## Mus musculus Exoc3l2 (Exocyst complex component 3-like 2)

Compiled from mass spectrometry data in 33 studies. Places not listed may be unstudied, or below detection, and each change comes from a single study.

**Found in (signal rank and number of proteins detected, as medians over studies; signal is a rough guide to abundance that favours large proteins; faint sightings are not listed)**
* glomerular endothelial cells  rank 41 of 4000 (1 study)
* kidney glomerulus  rank 140 of 8800 (1 study)
* glomeruli  rank 170 of 9700 (1 study)
* glomerulus  rank 390 of 5300 (2 studies, 230 to 540)
* liver endothelial cells  rank 400 of 4100 (1 study)
* mesangial cells  rank 1000 of 3500 (1 study)
* bEnd.3 cells  rank 1400 of 5600 (1 study)
* liver sinusoidal endothelial cells  rank 1700 of 6500 (1 study)
* kidney tubules  rank 2300 of 6100 (2 studies, 2200 to 2300)
* podocytes  rank 1800 of 3500 (1 study)
* kidney  rank 2700 of 6600 (9 studies, middle half 2000 to 3300)
* ileum  rank 3400 of 6100 (1 study)
* liver  rank 4400 of 7900 (8 studies, middle half 4000 to 4800)
* posterior presomitic mesoderm  rank 4800 of 7400 (1 study)
* spleen  rank 4800 of 7600 (2 studies, 4100 to 5500)
* brain  rank 5300 of 9200 (2 studies, 5300 to 5400)
* somites  rank 4900 of 7500 (1 study)
* stomach  rank 4900 of 7100 (1 study)
* bone marrow  rank 5100 of 7600 (2 studies, 4100 to 6100)
* anterior presomitic mesoderm  rank 5100 of 7500 (1 study)
* lung  rank 6100 of 9700 (1 study)
* pancreas  rank 5500 of 7900 (1 study)

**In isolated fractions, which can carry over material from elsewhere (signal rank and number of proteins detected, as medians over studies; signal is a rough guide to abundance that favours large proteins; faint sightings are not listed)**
* brain endothelial cells, extracellular vesicles  rank 290 of 4900 (1 study)

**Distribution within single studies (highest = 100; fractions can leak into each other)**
* glomerular endothelial cells 100, mesangial cells 4, podocytes 1
* kidney 100, liver 47, brain 31

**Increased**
* 4 weeks vs 1 week of age, in kidney of C57BL/6J mice: 1.8-fold (n=10)

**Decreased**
* unilateral ureteral obstruction vs sham operation, in kidney of adult mice: 1.6-fold (n=5)
* hepatocyte Tsc1 knockout with RagA GTP vs wild type, in livers of adult female mice after 24 h fasting: 1.4-fold (n=4)
* 8 weeks vs 4 weeks of age, in spleen of C57BL/6J mice: 1.8-fold (n=10)

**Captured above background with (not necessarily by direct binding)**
* RACK2 pull-down vs beads without RACK2, in pull-downs with avidin beads from mouse liver lysate: 3.4-fold (n=2)
* RACK2 pull-down vs beads without RACK2, both with 10 uM KIKIC peptide, in pull-downs with avidin beads from mouse liver lysate: 2.7-fold (n=2)

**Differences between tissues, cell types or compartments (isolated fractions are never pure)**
* kidney vs brain, in Mus musculus: 3.2-fold higher (n=2)
* kidney vs liver, ZT4, in Mus musculus nuclear extract: 3.8-fold higher (n=3)
* kidney vs liver, ZT7, in Mus musculus nuclear extract: 4.3-fold higher (n=3)
* kidney vs liver, ZT10, in Mus musculus nuclear extract: 3.6-fold higher (n=3)
* liver vs brain, in Mus musculus: 1.5-fold higher (n=2)
* mesangial cells vs endothelial cells, in Mus musculus: 24-fold lower (n=5)
* podocytes vs endothelial cells, in Mus musculus: 70-fold lower (n=5)